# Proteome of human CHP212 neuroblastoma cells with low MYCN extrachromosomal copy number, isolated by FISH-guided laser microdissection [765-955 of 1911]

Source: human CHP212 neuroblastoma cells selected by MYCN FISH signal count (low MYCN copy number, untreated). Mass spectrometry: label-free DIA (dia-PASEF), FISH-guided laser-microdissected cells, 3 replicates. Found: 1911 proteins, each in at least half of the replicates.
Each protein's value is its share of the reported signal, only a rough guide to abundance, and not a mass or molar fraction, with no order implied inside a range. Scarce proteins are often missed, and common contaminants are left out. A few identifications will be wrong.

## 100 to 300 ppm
{"gene_name": "A2ML1", "protein": "Alpha-2-macroglobulin-like protein 1"}
{"gene_name": "ABCE1", "protein": "ATP-binding cassette sub-family E member 1"}
{"gene_name": "ALDH7A1", "protein": "Alpha-aminoadipic semialdehyde dehydrogenase"}
{"gene_name": "ALOXE3", "protein": "Hydroperoxide isomerase ALOXE3"}
{"gene_name": "ANK2", "protein": "Ankyrin-2"}
{"gene_name": "ANXA11", "protein": "Annexin A11"}
{"gene_name": "AP3B1", "protein": "AP-3 complex subunit beta-1"}
{"gene_name": "ARFIP1", "protein": "Arfaptin-1"}
{"gene_name": "ASCC3", "protein": "Activating signal cointegrator 1 complex subunit 3"}
{"gene_name": "ATIC", "protein": "Bifunctional purine biosynthesis protein ATIC"}
{"gene_name": "ATP13A1", "protein": "Endoplasmic reticulum transmembrane helix translocase"}
{"gene_name": "ATP6AP1", "protein": "V-type proton ATPase subunit S1"}
{"gene_name": "BIRC6", "protein": "Dual E2 ubiquitin-conjugating enzyme/E3 ubiquitin-protein ligase BIRC6"}
{"gene_name": "CAPZB", "protein": "F-actin-capping protein subunit beta"}
{"gene_name": "CCT2", "protein": "T-complex protein 1 subunit beta"}
{"gene_name": "CEBPZ", "protein": "CCAAT/enhancer-binding protein zeta"}
{"gene_name": "CKAP5", "protein": "Cytoskeleton-associated protein 5"}
{"gene_name": "CNTNAP1", "protein": "Contactin-associated protein 1"}
{"gene_name": "COL6A3", "protein": "Collagen alpha-3(VI) chain"}
{"gene_name": "CPSF3", "protein": "Cleavage and polyadenylation specificity factor subunit 3"}
{"gene_name": "CPT1A", "protein": "Carnitine O-palmitoyltransferase 1, liver isoform"}
{"gene_name": "CTBP2", "protein": "C-terminal-binding protein 2"}
{"gene_name": "CTNNA1", "protein": "Catenin alpha-1"}
{"gene_name": "CUL4A", "protein": "Cullin-4A"}
{"gene_name": "DDRGK1", "protein": "DDRGK domain-containing protein 1"}
{"gene_name": "DDX19A", "protein": "ATP-dependent RNA helicase DDX19A"}
{"gene_name": "DDX31", "protein": "ATP-dependent DNA helicase DDX31"}
{"gene_name": "DHX36", "protein": "ATP-dependent DNA/RNA helicase DHX36"}
{"gene_name": "DLD", "protein": "Dihydrolipoyl dehydrogenase, mitochondrial"}
{"gene_name": "DNAAF5", "protein": "Dynein axonemal assembly factor 5"}
{"gene_name": "DNM1L", "protein": "Dynamin-1-like protein"}
{"gene_name": "DOCK6", "protein": "Dedicator of cytokinesis protein 6"}
{"gene_name": "DRG1", "protein": "Developmentally-regulated GTP-binding protein 1"}
{"gene_name": "ECM1", "protein": "Extracellular matrix protein 1"}
{"gene_name": "ECPAS", "protein": "Proteasome adapter and scaffold protein ECM29"}
{"gene_name": "EHMT1", "protein": "Histone-lysine N-methyltransferase EHMT1"}
{"gene_name": "EIF2B3", "protein": "Translation initiation factor eIF2B subunit gamma"}
{"gene_name": "EIF2B4", "protein": "Translation initiation factor eIF2B subunit delta"}
{"gene_name": "EIF2B5", "protein": "Translation initiation factor eIF2B subunit epsilon"}
{"gene_name": "EIF4G3", "protein": "Eukaryotic translation initiation factor 4 gamma 3"}
{"gene_name": "ELP3", "protein": "Elongator complex protein 3"}
{"gene_name": "EML4", "protein": "Echinoderm microtubule-associated protein-like 4"}
{"gene_name": "ERGIC1", "protein": "Endoplasmic reticulum-Golgi intermediate compartment protein 1"}
{"gene_name": "FKBP9", "protein": "Peptidyl-prolyl cis-trans isomerase FKBP9"}
{"gene_name": "FXR2", "protein": "RNA-binding protein FXR2"}
{"gene_name": "G3BP1", "protein": "Ras GTPase-activating protein-binding protein 1"}
{"gene_name": "GAK", "protein": "Cyclin-G-associated kinase"}
{"gene_name": "GALNT1", "protein": "Polypeptide N-acetylgalactosaminyltransferase 1"}
{"gene_name": "GALNT2", "protein": "Polypeptide N-acetylgalactosaminyltransferase 2"}
{"gene_name": "GBF1", "protein": "Golgi-specific brefeldin A-resistance guanine nucleotide exchange factor 1"}
{"gene_name": "GFPT1", "protein": "Glutamine--fructose-6-phosphate aminotransferase [isomerizing] 1"}
{"gene_name": "GFUS", "protein": "GDP-L-fucose synthase"}
{"gene_name": "GLG1", "protein": "Golgi apparatus protein 1"}
{"gene_name": "GNAI2", "protein": "Guanine nucleotide-binding protein G(i) subunit alpha-2"}
{"gene_name": "GNL2", "protein": "Nucleolar GTP-binding protein 2"}
{"gene_name": "GRWD1", "protein": "Glutamate-rich WD repeat-containing protein 1"}
{"gene_name": "GTF3C2", "protein": "General transcription factor 3C polypeptide 2"}
{"gene_name": "GTF3C5", "protein": "General transcription factor 3C polypeptide 5"}
{"gene_name": "HAL", "protein": "Histidine ammonia-lyase"}
{"gene_name": "HDHD5", "protein": "Haloacid dehalogenase-like hydrolase domain-containing 5"}
{"gene_name": "HECTD1", "protein": "E3 ubiquitin-protein ligase HECTD1"}
{"gene_name": "HGF", "protein": "Hepatocyte growth factor"}
{"gene_name": "HLA-C", "protein": "HLA class I histocompatibility antigen, C alpha chain"}
{"gene_name": "HNRNPF", "protein": "Heterogeneous nuclear ribonucleoprotein F"}
{"gene_name": "HTATSF1", "protein": "17S U2 SnRNP complex component HTATSF1"}
{"gene_name": "IARS2", "protein": "Isoleucine--tRNA ligase, mitochondrial"}
{"gene_name": "IFIT5", "protein": "Interferon-induced protein with tetratricopeptide repeats 5"}
{"gene_name": "IFRD2", "protein": "Interferon-related developmental regulator 2"}
{"gene_name": "IMPDH2", "protein": "Inosine-5'-monophosphate dehydrogenase 2"}
{"gene_name": "JUP", "protein": "Junction plakoglobin"}
{"gene_name": "KANK2", "protein": "KN motif and ankyrin repeat domain-containing protein 2"}
{"gene_name": "KDM2A", "protein": "Lysine-specific demethylase 2A"}
{"gene_name": "KEAP1", "protein": "Kelch-like ECH-associated protein 1"}
{"gene_name": "KIF2A", "protein": "Kinesin-like protein KIF2A"}
{"gene_name": "KPNA4", "protein": "Importin subunit alpha-3"}
{"gene_name": "L1CAM", "protein": "Neural cell adhesion molecule L1"}
{"gene_name": "LAMB1", "protein": "Laminin subunit beta-1"}
{"gene_name": "LEMD3", "protein": "Inner nuclear membrane protein Man1"}
{"gene_name": "LGALS7", "protein": "Galectin-7"}
{"gene_name": "LSG1", "protein": "Large subunit GTPase 1 homolog"}
{"gene_name": "MACF1", "protein": "Microtubule-actin cross-linking factor 1, isoforms 1/2/3/4/5"}
{"gene_name": "MAOA", "protein": "Amine oxidase [flavin-containing] A"}
{"gene_name": "MARS1", "protein": "Methionine--tRNA ligase, cytoplasmic"}
{"gene_name": "MDH2", "protein": "Malate dehydrogenase, mitochondrial"}
{"gene_name": "MDN1", "protein": "Midasin"}
{"gene_name": "ME2", "protein": "NAD-dependent malic enzyme, mitochondrial"}
{"gene_name": "MED13", "protein": "Mediator of RNA polymerase II transcription subunit 13"}
{"gene_name": "METTL16", "protein": "RNA N(6)-adenosine-methyltransferase METTL16"}
{"gene_name": "MPRIP", "protein": "Myosin phosphatase Rho-interacting protein"}
{"gene_name": "MRC2", "protein": "C-type mannose receptor 2"}
{"gene_name": "MYO1B", "protein": "Unconventional myosin-Ib"}
{"gene_name": "NASP", "protein": "Nuclear autoantigenic sperm protein"}
{"gene_name": "NCAPH", "protein": "Condensin complex subunit 2"}
{"gene_name": "NDUFV1", "protein": "NADH dehydrogenase [ubiquinone] flavoprotein 1, mitochondrial"}
{"gene_name": "NNT", "protein": "NAD(P) transhydrogenase, mitochondrial"}
{"gene_name": "NOC3L", "protein": "Nucleolar complex protein 3 homolog"}
{"gene_name": "NOL10", "protein": "Nucleolar protein 10"}
{"gene_name": "NOP53", "protein": "Ribosome biogenesis protein NOP53"}
{"gene_name": "NPLOC4", "protein": "Nuclear protein localization protein 4 homolog"}
{"gene_name": "NUP93", "protein": "Nuclear pore complex protein Nup93"}
{"gene_name": "NUP98", "protein": "Nuclear pore complex protein Nup98-Nup96"}
{"gene_name": "OGDH", "protein": "2-oxoglutarate dehydrogenase complex component E1"}
{"gene_name": "OGFR", "protein": "Opioid growth factor receptor"}
{"gene_name": "PABPC4", "protein": "Polyadenylate-binding protein 4"}
{"gene_name": "PACSIN2", "protein": "Protein kinase C and casein kinase substrate in neurons protein 2"}
{"gene_name": "PAFAH1B3", "protein": "Platelet-activating factor acetylhydrolase IB subunit alpha1"}
{"gene_name": "PCYT1A", "protein": "Choline-phosphate cytidylyltransferase A"}
{"gene_name": "PDLIM5", "protein": "PDZ and LIM domain protein 5"}
{"gene_name": "PDXDC1", "protein": "Pyridoxal-dependent decarboxylase domain-containing protein 1"}
{"gene_name": "PGAM1", "protein": "Phosphoglycerate mutase 1"}
{"gene_name": "PITPNB", "protein": "Phosphatidylinositol transfer protein beta isoform"}
{"gene_name": "PKN1", "protein": "Serine/threonine-protein kinase N1"}
{"gene_name": "POLDIP2", "protein": "Polymerase delta-interacting protein 2"}
{"gene_name": "PPFIBP1", "protein": "Liprin-beta-1"}
{"gene_name": "PPM1G", "protein": "Protein phosphatase 1G"}
{"gene_name": "PPP2CB/PPP2CA", "protein": "Serine/threonine-protein phosphatase 2A catalytic subunit beta isoform"}
{"gene_name": "PRKAA1", "protein": "5'-AMP-activated protein kinase catalytic subunit alpha-1"}
{"gene_name": "PRKAR2A", "protein": "cAMP-dependent protein kinase type II-alpha regulatory subunit"}
{"gene_name": "PRPF3", "protein": "U4/U6 small nuclear ribonucleoprotein Prp3"}
{"gene_name": "PSMA5", "protein": "Proteasome subunit alpha type-5"}
{"gene_name": "PSMA6", "protein": "Proteasome subunit alpha type-6"}
{"gene_name": "PSMB4", "protein": "Proteasome subunit beta type-4"}
{"gene_name": "PSMC3", "protein": "26S proteasome regulatory subunit 6A"}
{"gene_name": "PSMC5", "protein": "26S proteasome regulatory subunit 8"}
{"gene_name": "PSMD7", "protein": "26S proteasome non-ATPase regulatory subunit 7"}
{"gene_name": "PTCD3", "protein": "Small ribosomal subunit protein mS39"}
{"gene_name": "PTK7", "protein": "Inactive tyrosine-protein kinase 7"}
{"gene_name": "PUF60", "protein": "Poly(U)-binding-splicing factor PUF60"}
{"gene_name": "PUS7", "protein": "Pseudouridylate synthase 7 homolog"}
{"gene_name": "PVR", "protein": "Poliovirus receptor"}
{"gene_name": "RACGAP1", "protein": "Rac GTPase-activating protein 1"}
{"gene_name": "RBM26", "protein": "RNA-binding protein 26"}
{"gene_name": "RECQL", "protein": "ATP-dependent DNA helicase Q1"}
{"gene_name": "RPL21", "protein": "Large ribosomal subunit protein eL21"}
{"gene_name": "RPL35", "protein": "Large ribosomal subunit protein uL29"}
{"gene_name": "RPL36", "protein": "Large ribosomal subunit protein eL36"}
{"gene_name": "RPTOR", "protein": "Regulatory-associated protein of mTOR"}
{"gene_name": "S100A14", "protein": "Protein S100-A14"}
{"gene_name": "S100A4", "protein": "Protein S100-A4"}
{"gene_name": "SAFB", "protein": "Scaffold attachment factor B1"}
{"gene_name": "SCAF8", "protein": "SR-related and CTD-associated factor 8"}
{"gene_name": "SCRIB", "protein": "Protein scribble homolog"}
{"gene_name": "SCRN1", "protein": "Secernin-1"}
{"gene_name": "SERPINB6", "protein": "Serpin B6"}
{"gene_name": "SF3B2", "protein": "Splicing factor 3B subunit 2"}
{"gene_name": "SLC25A6", "protein": "ADP/ATP translocase 3"}
{"gene_name": "SLC7A5", "protein": "Large neutral amino acids transporter small subunit 1"}
{"gene_name": "SLITRK6", "protein": "SLIT and NTRK-like protein 6"}
{"gene_name": "SMCHD1", "protein": "Structural maintenance of chromosomes flexible hinge domain-containing protein 1"}
{"gene_name": "SNRPD1", "protein": "Small nuclear ribonucleoprotein Sm D1"}
{"gene_name": "SNRPD3", "protein": "Small nuclear ribonucleoprotein Sm D3"}
{"gene_name": "SNRPE", "protein": "Small nuclear ribonucleoprotein E"}
{"gene_name": "SRPRA", "protein": "Signal recognition particle receptor subunit alpha"}
{"gene_name": "SSBP1", "protein": "Single-stranded DNA-binding protein, mitochondrial"}
{"gene_name": "SSR1", "protein": "Translocon-associated protein subunit alpha"}
{"gene_name": "SSR4", "protein": "Translocon-associated protein subunit delta"}
{"gene_name": "SUN1", "protein": "SUN domain-containing protein 1"}
{"gene_name": "SUN2", "protein": "SUN domain-containing protein 2"}
{"gene_name": "TARDBP", "protein": "TAR DNA-binding protein 43"}
{"gene_name": "TBCC", "protein": "Tubulin-specific chaperone C"}
{"gene_name": "TCAF1", "protein": "TRPM8 channel-associated factor 1"}
{"gene_name": "TIMM44", "protein": "Mitochondrial import inner membrane translocase subunit TIM44"}
{"gene_name": "TIPRL", "protein": "TIP41-like protein"}
{"gene_name": "TMEM43", "protein": "Transmembrane protein 43"}
{"gene_name": "TOR4A", "protein": "Torsin-4A"}
{"gene_name": "TRA2A", "protein": "Transformer-2 protein homolog alpha"}
{"gene_name": "TRMT1", "protein": "tRNA (guanine(26)-N(2))-dimethyltransferase"}
{"gene_name": "TSR1", "protein": "Pre-rRNA-processing protein TSR1 homolog"}
{"gene_name": "TXNDC5", "protein": "Thioredoxin domain-containing protein 5"}
{"gene_name": "UBA6", "protein": "Ubiquitin-like modifier-activating enzyme 6"}
{"gene_name": "UBE2Z", "protein": "Ubiquitin-conjugating enzyme E2 Z"}
{"gene_name": "UBR5", "protein": "E3 ubiquitin-protein ligase UBR5"}
{"gene_name": "UFD1", "protein": "Ubiquitin recognition factor in ER-associated degradation protein 1"}
{"gene_name": "UHRF1", "protein": "E3 ubiquitin-protein ligase UHRF1"}
{"gene_name": "UMPS", "protein": "Uridine 5'-monophosphate synthase"}
{"gene_name": "USP11", "protein": "Ubiquitin carboxyl-terminal hydrolase 11"}
{"gene_name": "USP13", "protein": "Ubiquitin carboxyl-terminal hydrolase 13"}
{"gene_name": "USP36", "protein": "Ubiquitin carboxyl-terminal hydrolase 36"}
{"gene_name": "UTP14A", "protein": "U3 small nucleolar RNA-associated protein 14 homolog A"}
{"gene_name": "VAMP7", "protein": "Vesicle-associated membrane protein 7"}
{"gene_name": "VAT1", "protein": "Synaptic vesicle membrane protein VAT-1 homolog"}
{"gene_name": "VDAC2", "protein": "Non-selective voltage-gated ion channel VDAC2"}
{"gene_name": "VPS36", "protein": "Vacuolar protein-sorting-associated protein 36"}
{"gene_name": "WARS1", "protein": "Tryptophan--tRNA ligase, cytoplasmic"}
{"gene_name": "WNK1", "protein": "Serine/threonine-protein kinase WNK1"}
{"gene_name": "XPO1", "protein": "Exportin-1"}
{"gene_name": "YLPM1", "protein": "YLP motif-containing protein 1"}
{"gene_name": "YWHAG", "protein": "14-3-3 protein gamma"}
{"gene_name": "ZC3H7B", "protein": "Zinc finger CCCH domain-containing protein 7B"}
{"gene_name": "ZCCHC3", "protein": "Zinc finger CCHC domain-containing protein 3"}
{"gene_name": "ZNF326", "protein": "DBIRD complex subunit ZNF326"}